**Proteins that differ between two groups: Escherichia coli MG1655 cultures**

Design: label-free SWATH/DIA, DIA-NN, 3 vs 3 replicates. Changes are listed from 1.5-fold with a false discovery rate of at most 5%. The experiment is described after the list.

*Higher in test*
gene name,description,fold,same direction in
gatD,Galactitol 1-phosphate 5-dehydrogenase,3.6x,3/3
ydbK,Probable pyruvate-flavodoxin oxidoreductase,2.3x,3/3
yfdH,Prophage bactoprenol glucosyl transferase homolog,2.2x,3/3
yebY,Uncharacterized protein YebY,2.1x,3/3
mcrB,Type IV methyl-directed restriction enzyme EcoKMcrB subunit,2.1x,3/3
pstS,Phosphate-binding protein PstS,2.1x,3/3
folM,Dihydromonapterin reductase,2.1x,3/3
ygaP,Thiosulfate sulfurtransferase YgaP,2.1x,3/3
yfeY,Uncharacterized protein YfeY,2x,3/3
ygiM,Uncharacterized protein YgiM,1.9x,3/3
dnaJ,Chaperone protein DnaJ,1.9x,3/3
ytfJ,Uncharacterized protein YtfJ,1.8x,3/3
pspB,Phage shock protein B,1.8x,3/3
spy,Periplasmic chaperone Spy,1.8x,3/3
holE,DNA polymerase III subunit theta,1.8x,3/3
degP,Periplasmic serine endoprotease DegP,1.7x,3/3
fumC,Fumarate hydratase class II,1.7x,3/3
evgA,DNA-binding transcriptional activator EvgA,1.7x,3/3
srlE,PTS system glucitol/sorbitol-specific EIIB component,1.7x,3/3
cyaA,Adenylate cyclase,1.7x,3/3
ynfB,UPF0482 protein YnfB,1.7x,3/3
hslO,33 kDa chaperonin,1.6x,3/3
yagU,Inner membrane protein YagU,1.6x,3/3
fpr,Flavodoxin/ferredoxin--NADP reductase,1.6x,3/3
yffB,Protein YffB,1.6x,3/3
dnaK,Chaperone protein DnaK,1.6x,3/3
tsuB,Putative sulfur carrier protein TsuB,1.6x,3/3
srlD,Sorbitol-6-phosphate 2-dehydrogenase,1.6x,3/3
ybeL,Uncharacterized protein YbeL,1.6x,3/3
waaY,Lipopolysaccharide core heptose(II) kinase WaaY,1.6x,3/3
ybjX,Uncharacterized protein YbjX,1.6x,3/3
ghrA,Glyoxylate/hydroxypyruvate reductase A,1.6x,3/3
lacZ,Beta-galactosidase,1.5x,3/3
speE,Polyamine aminopropyltransferase,1.5x,3/3
gnsA/gnsB,Protein GnsA,1.5x,3/3
rseB,Sigma-E factor regulatory protein RseB,1.5x,3/3
yecD,Isochorismatase family protein YecD,1.5x,3/3
rfbA,Glucose-1-phosphate thymidylyltransferase 1,1.5x,3/3
ycjF,UPF0283 membrane protein YcjF,1.5x,3/3

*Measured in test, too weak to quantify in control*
gene,description,replicates detected
nmpC,Putative outer membrane porin protein NmpC,3/3
rclB,Uncharacterized protein RclB,3/3
hspQ,Heat shock protein HspQ,3/3
potC,Spermidine/putrescine transport system permease protein PotC,3/3

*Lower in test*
gene,protein,fold,same direction in
gadA/gadB,Glutamate decarboxylase alpha,4.8x,3/3
ibpB,Small heat shock protein IbpB,4.5x,3/3
narH/narY,Respiratory nitrate reductase 1 beta chain,4.2x,3/3
ompF,Outer membrane porin F,3x,3/3
exbD,Biopolymer transport protein ExbD,3x,2/2
fecA,Fe(3+) dicitrate transport protein FecA,2.8x,3/3
ilvC,Ketol-acid reductoisomerase (NADP(+)),2.5x,3/3
ycaC,Probable hydrolase YcaC,2.5x,3/3
narG,Respiratory nitrate reductase 1 alpha chain,2.4x,3/3
fecB,Fe(3+) dicitrate-binding periplasmic protein FecB,2.2x,3/3
grcA,Autonomous glycyl radical cofactor,2.2x,3/3
nirB,Nitrite reductase (NADH) large subunit,2.1x,3/3
cysA,Sulfate/thiosulfate import ATP-binding protein CysA,2.1x,3/3
tdcE,PFL-like enzyme TdcE,2x,2/2
metE,5-methyltetrahydropteroyltriglutamate--homocysteine methyltransferase,1.9x,3/3
narK,Nitrate/nitrite antiporter NarK,1.9x,3/3
ibpA,Small heat shock protein IbpA,1.8x,3/3
nupG,Nucleoside permease NupG,1.8x,3/3
flgM,Negative regulator of flagellin synthesis,1.8x,2/2
ompC,Outer membrane porin C,1.8x,3/3
ompX,Outer membrane protein X,1.8x,3/3
apaG,Protein ApaG,1.7x,3/3
slp,Outer membrane protein Slp,1.7x,3/3
yjdJ,Uncharacterized protein YjdJ,1.7x,2/2
lamB,Maltoporin,1.7x,3/3
thrB,Homoserine kinase,1.7x,3/3
yggE,Uncharacterized protein YggE,1.6x,3/3
cirA,Colicin I receptor,1.6x,3/3
tktB,Transketolase 2,1.6x,3/3
fimA,"Type-1 fimbrial protein, A chain",1.6x,3/3
rpoS,RNA polymerase sigma factor RpoS,1.6x,3/3
tonB,Protein TonB,1.6x,3/3
deoA,Thymidine phosphorylase,1.6x,3/3
yejF/oppD,Uncharacterized ABC transporter ATP-binding protein YejF,1.6x,3/3
mtlD,Mannitol-1-phosphate 5-dehydrogenase,1.6x,3/3
malQ,4-alpha-glucanotransferase,1.6x,3/3
mtlA,PTS system mannitol-specific EIICBA component,1.6x,3/3
ilvB,Acetolactate synthase isozyme 1 large subunit,1.6x,3/3
manY,PTS system mannose-specific EIIC component,1.5x,3/3
udp,Uridine phosphorylase,1.5x,3/3
malP,Maltodextrin phosphorylase,1.5x,3/3
fimC,Chaperone protein FimC,1.5x,3/3
thrC,Threonine synthase,1.5x,3/3

What differed: ssrA deletion vs wild type, mid-log in LB. Escherichia coli MG1655 and an isogenic ssrA deletion mutant were grown in LB at 37 °C to mid-log phase and whole-cell proteomes compared. ssrA encodes tmRNA, which rescues ribosomes stalled at the end of mRNAs lacking a stop codon and tags the incomplete protein for degradation. Without it, cells rely on backup rescue factors such as ArfA.

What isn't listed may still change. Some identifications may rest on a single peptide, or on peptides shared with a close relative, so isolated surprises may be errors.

Chaperones and stress proteases increase (DnaK, DnaJ, HslO, DegP, the periplasmic chaperone Spy, and HspQ detected only in the mutant), fitting a higher load of incomplete or misfolded proteins when incomplete polypeptides are no longer tagged for degradation. The small heat shock proteins IbpA and IbpB fall instead, showing the stress response is not uniform. Drops in nitrate reductase and anaerobic enzymes may partly reflect differences in culture aeration.